DTNA, Dystrobrevin alpha in Homo sapiens (entries 1 to 163 of 327)

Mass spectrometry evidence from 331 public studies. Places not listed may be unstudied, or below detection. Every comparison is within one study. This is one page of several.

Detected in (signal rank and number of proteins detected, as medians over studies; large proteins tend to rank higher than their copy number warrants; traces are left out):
* inner limiting membrane	rank 120 of 670 (1 study)
* white matter	rank 320 of 3600 (3 studies, 260 to 1500)
* muscle-tendon tissue	rank 350 of 3000 (1 study)
* iPSC-derived retinal pigment epithelium	rank 570 of 7600 (1 study)
* right atrial appendage	rank 440 of 3900 (1 study)
* retinal pigment epithelium	rank 610 of 7100 (1 study)
* epiretinal membrane	rank 280 of 1200 (1 study)
* type 2 skeletal muscle fibers	rank 360 of 1900 (1 study)
* right atrium	rank 660 of 5200 (2 studies, 480 to 840)
* type 1 skeletal muscle fibers	rank 420 of 1900 (1 study)
* left atrium	rank 750 of 5300 (1 study)
* umbilical artery	rank 240 of 500 (1 study)
* left atrial appendage	rank 610 of 2200 (1 study)
* heart left ventricle	rank 720 of 3100 (5 studies, 570 to 1200)
* myocardium	rank 700 of 2800 (1 study)
* iris	rank 700 of 2800 (1 study)
* interventricular septum	rank 990 of 5400 (1 study)
* motor cortex	rank 780 of 3000 (1 study)
* colon submucosa/wall	rank 800 of 3000 (1 study)
* glioblastoma tumor	rank 830 of 3100 (1 study)
* left ventricle	rank 1100 of 5000 (5 studies, 700 to 1200)
* soleus muscle	rank 1100 of 4700 (2 studies, 680 to 1400)
* hippocampus	rank 1000 of 4200 (3 studies, 920 to 2400)
* prefrontal cortex	rank 1600 of 8500 (1 study)
* left ventricle myocardium	rank 930 of 2700 (2 studies, 620 to 1200)
* brain	rank 1300 of 4500 (4 studies, 1100 to 2500)
* heart	rank 1100 of 3500 (4 studies, 480 to 1600)
* temporal cortex	rank 1400 of 4800 (2 studies, 1300 to 1400)
* olfactory bulb	rank 1100 of 3000 (2 studies, 770 to 1400)
* skeletal muscle	rank 950 of 2300 (14 studies, middle half 840 to 1000)
* skeletal muscle fibers	rank 960 of 2300 (6 studies, 500 to 2000)
* choroid plexus organoids	rank 1700 of 6300 (1 study)
* entorhinal cortex	rank 1500 of 4800 (1 study)
* trigeminal ganglion	rank 1000 of 2300 (1 study)
* liver spheroids	rank 1700 of 5900 (1 study)
* exocrine pancreas	rank 1700 of 5800 (2 studies, 1400 to 2000)
* urinary bladder	rank 1500 of 4600 (1 study)
* iPSC-derived astrocytes	rank 1900 of 6800 (3 studies, 1400 to 4200)
* right ventricle myocardium	rank 1200 of 2600 (1 study)
* anterior lens capsule	rank 1800 of 5500 (1 study)
* high-grade glioma	rank 1400 of 3500 (2 studies, 1000 to 1800)
* iPSC-derived cortical neurons	rank 1600 of 4600 (1 study)
* Purkinje cells	rank 1400 of 3400 (1 study)
* femoral artery	rank 1500 of 3600 (1 study)
* perirhinal cortex	rank 1700 of 4900 (1 study)
* cerebral organoids	rank 2100 of 6800 (3 studies, 1800 to 3000)
* substantia nigra	rank 1800 of 5000 (2 studies, 1700 to 2000)
* meninges	rank 1400 of 3100 (1 study)
* thoracic aorta	rank 2200 of 6800 (1 study)
* premotor cortex	rank 1600 of 3700 (1 study)
* cerebellum	rank 1600 of 3500 (4 studies, 970 to 2000)
* fibroblastic foci	rank 1400 of 2700 (1 study)
* valve interstitial cells	rank 2300 of 7600 (1 study)
* frontal cortex	rank 1700 of 3900 (4 studies, 1300 to 2000)
* hippocampal graft (Homo sapiens with Mus musculus)	rank 2400 of 7600 (1 study)
* visceral adipose tissue	rank 1400 of 2500 (1 study)
* CA1 region of hippocampus	rank 2000 of 5300 (1 study)
* middle temporal gyrus	rank 1600 of 3200 (1 study)
* cerebral cortex	rank 2200 of 6200 (2 studies, 2000 to 2300)
* RCC4 cells	rank 2200 of 6300 (1 study)
* MCF7 and T47D cells	rank 2400 of 7400 (1 study)
* brainstem	rank 1800 of 4000 (1 study)
* craniopharyngioma	rank 1700 of 3600 (1 study)
* thyroid	rank 1300 of 1900 (1 study)
* dentate gyrus	rank 2000 of 4900 (1 study)
* pancreas	rank 1300 of 2000 (1 study)
* ARPE-19 cells	rank 2700 of 8300 (1 study)
* Flp-In T-REx 293 cells	rank 2800 of 8300 (1 study)
* infrarenal aorta	rank 1500 of 2300 (1 study)
* occipital cortex	rank 1900 of 3800 (1 study)
* embryoid bodies	rank 2600 of 7200 (1 study)
* brain organoids (Homo sapiens with Oropouche virus)	rank 2300 of 5200 (1 study)
* differentiated neurons	rank 1800 of 3200 (1 study)
* sensorimotor cortex	rank 1800 of 3200 (1 study)
* temporal lobe	rank 2000 of 3800 (1 study)
* pancreatic islets	rank 2200 of 4700 (3 studies, 2000 to 2900)
* pancreatic tumor	rank 3000 of 8200 (2 studies, 1700 to 4200)
* HEK293T cells (Homo sapiens with Severe acute respiratory syndrome coronavirus 2)	rank 2400 of 5200 (1 study)
* myotubes	rank 1700 of 2500 (1 study)
* LGG275 astrocytoma cells	rank 2400 of 5300 (1 study)
* DKFZ-BT66 cells	rank 2600 of 5700 (1 study)
* parietal cortex	rank 2100 of 3700 (1 study)
* adrenal gland	rank 2800 of 6900 (2 studies, 2200 to 3500)
* exocrine pancreas parenchyma	rank 1700 of 2500 (1 study)
* mitral valve	rank 1900 of 3000 (1 study)
* differentiated neural progenitor cells	rank 2700 of 5900 (1 study)
* blastocyst	rank 2700 of 5800 (1 study)
* subcutaneous adipose tissue	rank 2400 of 4800 (2 studies, 1500 to 3300)
* iPSC-derived astrocytes (Homo sapiens with JC polyomavirus)	rank 3100 of 7600 (1 study)
* NT2-D1 cells	rank 2500 of 4800 (1 study)
* colon mucosa	rank 2500 of 4900 (1 study)
* HFFF-TERT fibroblasts (Homo sapiens with Human betaherpesvirus 5)	rank 3200 of 7800 (1 study)
* occipital artery	rank 2400 of 4200 (1 study)
* cortical organoids	rank 2600 of 4900 (3 studies, 2300 to 3500)
* glioblastoma cells	rank 3100 of 6800 (4 studies, 1100 to 4600)
* stem cell-derived cardiomyocyte aggregates	rank 2400 of 4000 (1 study)
* induced pluripotent stem cells	rank 3400 of 8000 (5 studies, 2400 to 5700)
* fibroblasts	rank 3100 of 6800 (1 study)
* pancreatic neuroendocrine neoplasm	rank 3200 of 7000 (1 study)
* U-87 MG cells	rank 3400 of 7900 (2 studies, 3000 to 3800)
* proximal tubular epithelial cells	rank 3100 of 6400 (1 study)
* medulloblastoma tumor	rank 3500 of 8300 (1 study)
* fibroblasts (Homo sapiens with Human betaherpesvirus 5)	rank 3200 of 6900 (1 study)
* glioblastoma primary cells	rank 2200 of 3200 (1 study)
* breast	rank 3400 of 7300 (1 study)
* DKFZ-BT40 cells	rank 3000 of 5600 (1 study)
* colon	rank 3000 of 5600 (2 studies, 2800 to 3100)
* cardiac organoids	rank 2800 of 5000 (2 studies, 2100 to 3500)
* iPSC-derived neural cells	rank 3600 of 8300 (1 study)
* diffuse intrinsic pontine glioma cells	rank 2500 of 3800 (1 study)
* iPSC-derived cardiomyocytes	rank 3700 of 8800 (2 studies, 3500 to 4000)
* HEK293T cells	rank 3200 of 6400 (18 studies, middle half 2300 to 4100)
* thyroid gland	rank 2600 of 4000 (1 study)
* AML cells	rank 3100 of 5700 (1 study)
* HEK293 cells	rank 3600 of 7200 (20 studies, middle half 2700 to 4000)
* GSC456 glioblastoma stem cells	rank 3600 of 7000 (1 study)
* astrocytes	rank 3200 of 5600 (1 study)
* telencephalic organoids	rank 3300 of 5900 (1 study)
* skin	rank 3200 of 5400 (1 study)
* temporal artery	rank 2800 of 4200 (1 study)
* HepG2 cells	rank 3900 of 8200 (8 studies, middle half 2800 to 5000)
* umbilical vein endothelial cells	rank 3500 of 6500 (1 study)
* induced hepatocytes	rank 3300 of 5900 (1 study)
* LM2 cells	rank 3700 of 7400 (1 study)
* germinal vesicle oocytes	rank 3400 of 6000 (1 study)
* Huh7 cells	rank 4000 of 7900 (6 studies, 3000 to 4700)
* breast tumor	rank 3000 of 4600 (1 study)
* carotid atherosclerotic plaque	rank 3000 of 4400 (1 study)
* astrocytes (Homo sapiens with Severe acute respiratory syndrome coronavirus 2)	rank 3400 of 5600 (1 study)
* embryonic stem cells	rank 4300 of 9000 (3 studies, 3900 to 5300)
* foreskin fibroblasts	rank 3900 of 7200 (1 study)
* medulloblastoma	rank 4000 of 7700 (2 studies, 3400 to 4600)
* kidney tubular epithelial cells	rank 4400 of 9200 (1 study)
* THP-1 macrophages	rank 3900 of 7100 (1 study)
* 22Rv1 cells	rank 3900 of 7300 (1 study)
* THP-1 macrophages (Homo sapiens with Vaccinia virus)	rank 3900 of 7200 (1 study)
* astrocytes (Homo sapiens with Human immunodeficiency virus 1 with Severe acute respiratory syndrome coronavirus 2)	rank 3500 of 5600 (1 study)
* granulosa cells	rank 3500 of 5700 (1 study)
* D283 Med cells	rank 4500 of 9600 (1 study)
* U251 cells	rank 3400 of 5400 (1 study)
* RPMI 8226 cells	rank 3300 of 4900 (1 study)
* head and neck squamous cell carcinoma tumor	rank 4600 of 9200 (1 study)
* iPSC-derived neurons	rank 4100 of 7500 (4 studies, 3300 to 4400)
* HCCLM3 cells	rank 3700 of 5800 (1 study)
* 2-cell embryo	rank 3700 of 6100 (1 study)
* MOLM-13 cells	rank 3700 of 5800 (2 studies, 1500 to 5800)
* SNU-423 cells	rank 3900 of 6600 (1 study)
* Hep3B2.1-7 cells	rank 3900 of 6600 (1 study)
* glioma stem cells	rank 4500 of 8500 (2 studies, 4400 to 4500)
* iPSC-derived microglia	rank 3900 of 6500 (1 study)
* Huh7 cells (Homo sapiens with SARS coronavirus)	rank 3900 of 6500 (1 study)
* HT-1080 cells	rank 4600 of 8900 (1 study)
* monocyte-derived macrophages	rank 3700 of 5700 (1 study)
* T-REx-293 cells	rank 4700 of 8900 (1 study)
* melanoma	rank 4300 of 7300 (1 study)
* Mono-Mac-6 cells	rank 3900 of 6000 (1 study)
* Flp-In 293 cells	rank 4400 of 7700 (1 study)
* MM6 cells	rank 3900 of 5900 (1 study)
* SH-SY5Y cells	rank 4600 of 8400 (4 studies, 3600 to 5700)
* MEG-01 cells	rank 4300 of 7300 (2 studies, 4100 to 4500)
* MCF10A cells	rank 4600 of 8400 (2 studies, 4400 to 4900)
* Hs 578T cells	rank 3800 of 5500 (1 study)
* liver	rank 3800 of 5400 (5 studies, 2000 to 4900)